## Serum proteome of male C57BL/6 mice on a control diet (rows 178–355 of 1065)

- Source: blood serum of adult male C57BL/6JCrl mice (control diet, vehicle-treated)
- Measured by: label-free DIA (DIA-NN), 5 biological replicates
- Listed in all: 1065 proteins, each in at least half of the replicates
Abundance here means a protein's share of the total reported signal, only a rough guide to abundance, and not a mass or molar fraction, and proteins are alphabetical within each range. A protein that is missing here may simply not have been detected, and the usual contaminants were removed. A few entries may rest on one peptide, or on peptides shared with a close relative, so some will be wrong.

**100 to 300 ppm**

| gene name | name |
| --- | --- |
| Ace | Angiotensin-converting enzyme |
| Apcs | Serum amyloid P-component |
| C2 | Complement C2 |
| Clec3b | Tetranectin |
| Cpq | Carboxypeptidase Q |
| Ctsb | Cathepsin B |
| F5 | Coagulation factor V |
| Ighv1-47 | Immunoglobulin heavy variable 1-47 |
| Ighv1-69 | Immunoglobulin heavy variable 1-69 |
| Ighv6-6 | Immunoglobulin heavy variable 6-6 |
| Ighv7-1 | Immunoglobulin heavy variable 7-1 |
| Igkv17-121 | Immunoglobulin kappa variable 17-127 |
| Igkv3-5 | Immunoglobulin kappa chain variable 3-5 |
| Igkv4-68 | Immunoglobulin kappa variable 4-68 |
| Igkv4-70 | Immunoglobulin kappa chain variable 4-70 |
| Igkv5-48 | Immunoglobulin kappa variable 5-48 |
| Igkv8-24 | Immunoglobulin kappa chain variable 8-24 |
| Kng2 | Kininogen 2 |
| Lyz2 | Lysozyme C-2 |
| Masp1 | Mannan-binding lectin serine protease 1 |
| Pi16 | Peptidase inhibitor 16 |
| Prdx2 | Peroxiredoxin-2 |
| Tcn2 | Transcobalamin-2 |

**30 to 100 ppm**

| gene name | description |
| --- | --- |
| Aldoa | Fructose-bisphosphate aldolase A |
| Amy1 | Alpha-amylase 1 |
| Atp5f1b | ATP synthase F(1) complex catalytic subunit beta, mitochondrial |
| Bche | Cholinesterase |
| C1ra | Complement C1r-A subcomponent |
| C1s2 | Complement C1s-1 subcomponent |
| Cela2a | Chymotrypsin-like elastase family member 2A |
| Cfhr1 | Complement factor H-related 1 |
| Cfhr2 | Complement factor H-related 2 |
| Csf1 | Macrophage colony-stimulating factor 1 |
| Cst3 | Cystatin-C |
| Cst6 | Cystatin E/M |
| Ctse | Cathepsin E |
| F7 | Coagulation factor VII |
| F9 | Coagulation factor IX |
| Fcn1 | Ficolin-1 |
| Gapdhrt2 | Glyceraldehyde-3-phosphate dehydrogenase |
| Gp1ba | Platelet glycoprotein Ib alpha chain |
| H2-Q4 | Histocompatibility 2, Q region locus 4 |
| Habp2 | Factor VII-activating protease |
| Hspa5 | Endoplasmic reticulum chaperone BiP |
| Ifnar2 | Interferon alpha/beta receptor 2 |
| Igfbp2 | Insulin-like growth factor-binding protein 2 |
| Igfbp3 | Insulin-like growth factor-binding protein 3 |
| Ighv1-15 | Immunoglobulin heavy variable 1-15 |
| Ighv1-22 | Immunoglobulin heavy variable 1-22 |
| Ighv1-39 | Immunoglobulin heavy variable 1-39 |
| Ighv1-4 | Immunoglobulin heavy variable 1-4 |
| Ighv1-55 | Immunoglobulin heavy variable 1-55 |
| Ighv1-74 | Immunoglobulin heavy variable V1-74 |
| Ighv1-78 | Immunoglobulin heavy variable 1-78 |
| Ighv1-80 | Immunoglobulin heavy variable 1-80 |
| Ighv1-85 | Immunoglobulin heavy variable 1-85 |
| Ighv1-9 | Immunoglobulin heavy variable V1-9 |
| Ighv14-2 | Immunoglobulin heavy variable 14-2 |
| Ighv14-3 | Immunoglobulin heavy variable V14-3 |
| Ighv3-6 | Ig heavy chain V region 3-6 |
| Ighv5-16 | Immunoglobulin heavy variable 5-16 |
| Ighv5-6 | Immunoglobulin heavy variable 5-6 |
| Ighv5-9-1 | Immunoglobulin heavy variable 5-9-1 |
| Ighv9-3 | Immunoglobulin heavy variable V9-3 |
| Igkv1-135 | Immunoglobulin kappa variable 1-135 |
| Igkv12-89 | Immunoglobulin kappa chain variable 12-89 |
| Igkv13-84 | Immunoglobulin kappa chain variable 13-84 |
| Igkv15-103 | Immunoglobulin kappa chain variable 15-103 |
| Igkv16-104 | Immunoglobulin kappa variable 16-104 |
| Igkv19-93 | Immunoglobulin kappa chain variable 19-93 |
| Igkv2-109 | Immunoglobulin kappa variable 2-109 |
| Igkv2-137 | Immunoglobulin kappa chain variable 2-137 |
| Igkv4-63 | Immunoglobulin kappa variable 4-63 |
| Igkv4-80 | Immunoglobulin kappa variable 4-80 |
| Igkv4-86 | Immunoglobulin kappa variable 4-86 |
| Igkv6-32 | Immunoglobulin kappa variable 6-32 |
| Igkv7-33 | Ig kappa chain V-I region S107A |
| Igkv8-27 | Immunoglobulin kappa chain variable 8-27 |
| Igkv9-123 | Immunoglobulin kappa variable 9-123 |
| Iglc1 | Immunoglobulin lambda constant 1 |
| Il18bp | Interleukin-18-binding protein |
| Lbp | Lipopolysaccharide-binding protein |
| Lipc | Hepatic triacylglycerol lipase |
| Man1a1 | Mannosyl-oligosaccharide 1,2-alpha-mannosidase IA |
| Man2b1 | Lysosomal alpha-mannosidase |
| Mup7 | Major urinary protein 7 |
| Or14c39 | Olfactory receptor family 14 subfamily C member 39 |
| P01631 | Ig kappa chain V-II region 26-10 |
| P01654 | Ig kappa chain V-III region PC 2880/PC 1229 |
| P01662 | Ig kappa chain V-III region ABPC 22/PC 9245 |
| P01665 | Ig kappa chain V-III region PC 7043 |
| P01675 | Ig kappa chain V-VI region XRPC 44 |
| Pkm | Pyruvate kinase PKM |
| Postn | Periostin |
| Ppbp | Chemokine subfamily B Cys-X-Cys |
| Ppic | Peptidyl-prolyl cis-trans isomerase C |
| Pros1 | Vitamin K-dependent protein S |
| Reg3b | Regenerating islet-derived protein 3-beta |
| Saa1 | Serum amyloid A-1 protein |
| Sell | L-selectin |
| Sod3 | Extracellular superoxide dismutase [Cu-Zn] |
| Tfrc | Transferrin receptor protein 1 |
| Thbs4 | Thrombospondin-4 |
| Tuba1b | Tubulin alpha-1B chain |
| Tubb1 | Tubulin beta-1 chain |
| Ubb/Ubc/Rps27a/… | Polyubiquitin-B |
| Vwf | von Willebrand factor |

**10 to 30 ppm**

| gene | name |
| --- | --- |
| Albfm1 | Albumin superfamily member 1 |
| Aldob | Fructose-bisphosphate aldolase B |
| Amy2a5 | Pancreatic alpha-amylase 2a5 |
| Bpgm | Bisphosphoglycerate mutase |
| Ca1 | Carbonic anhydrase 1 |
| Cdh5 | Cadherin-5 |
| Cela1 | Chymotrypsin-like elastase family member 1 |
| Clec11a | C-type lectin domain family 11 member A |
| Col1a1 | Collagen alpha-1(I) chain |
| Col1a2 | Collagen alpha-2(I) chain |
| Creb3l3 | Cyclic AMP-responsive element-binding protein 3-like protein 3 |
| Ctsd | Cathepsin D |
| Efemp1 | EGF-containing fibulin-like extracellular matrix protein 1 |
| Enpp2 | Autotaxin |
| Fbln5 | Fibulin-5 |
| Flna | Filamin-A |
| Flt4 | Vascular endothelial growth factor receptor 3 |
| Ftl1 | Ferritin light chain 1 |
| Gpx1 | Glutathione peroxidase 1 |
| Grn | Progranulin |
| Hspa8 | Heat shock cognate 71 kDa protein |
| Hspd1 | 60 kDa heat shock protein, mitochondrial |
| Hspg2 | Perlecan (heparan sulfate proteoglycan 2) |
| Icam1 | Intercellular adhesion molecule 1 |
| Idh1 | Isocitrate dehydrogenase [NADP] cytoplasmic |
| Igfbp4 | Insulin-like growth factor-binding protein 4 |
| Ighv1-61 | Ig heavy chain V region 3 |
| Ighv10-1 | Immunoglobulin heavy variable 10-1 |
| Ighv10-3 | Immunoglobulin heavy variable V10-3 |
| Igkv3-7 | Immunoglobulin kappa variable 3-7 |
| Igkv4-58 | Immunoglobulin kappa variable 4-58 |
| Igkv5-43 | Immunoglobulin kappa chain variable 5-43 |
| Igkv6-13 | Immunoglobulin kappa variable 6-13 |
| Igkv6-20 | Immunoglobulin kappa chain variable 6-29 |
| Igkv8-28 | Immunoglobulin kappa variable 8-28 |
| Igkv8-30 | Immunoglobulin kappa chain variable 8-30 |
| Loxl1 | Lysyl oxidase homolog 1 |
| Ltf | Lactotransferrin |
| Lyve1 | Lymphatic vessel endothelial hyaluronic acid receptor 1 |
| Mb | Myoglobin |
| Mmp2 | 72 kDa type IV collagenase |
| Mst1 | Hepatocyte growth factor-like protein |
| Mup1 | Major urinary protein 1 |
| Mup3 | Major urinary protein 3 |
| Napsa | Napsin-A |
| Orm2 | Alpha-1-acid glycoprotein 2 |
| P01801 | Ig heavy chain V-III region J606 |
| Pcyox1 | Prenylcysteine oxidase 1 |
| Pfn1 | Profilin-1 |
| Ppia | Peptidyl-prolyl cis-trans isomerase A |
| Psap | Prosaposin |
| Psma5 | Proteasome subunit alpha type-5 |
| Psmb3 | Proteasome subunit beta type-3 |
| Psmb6 | Proteasome subunit beta type-6 |
| Ran | GTP-binding nuclear protein Ran |
| Reg3g | Regenerating islet-derived protein 3-gamma |
| Retnla | Resistin-like alpha |
| Rnase4 | Ribonuclease 4 |
| Serpina3c | Serine protease inhibitor A3C |
| Slc4a1 | Band 3 anion transport protein |
| Sparcl1 | SPARC-like protein 1 |
| Tfpi | Tissue factor pathway inhibitor |
| Tgfbi | Transforming growth factor-beta-induced protein ig-h3 |
| Tpi1 | Triosephosphate isomerase |
| Trf | Transferrin |
| Tuba4a | Tubulin alpha-4A chain |
| Tubb2a | Tubulin beta-2A chain |
| Uba3 | NEDD8-activating enzyme E1 catalytic subunit |
| Umod | Uromodulin |
| Vasn | Vasorin |
| Vcp | Transitional endoplasmic reticulum ATPase |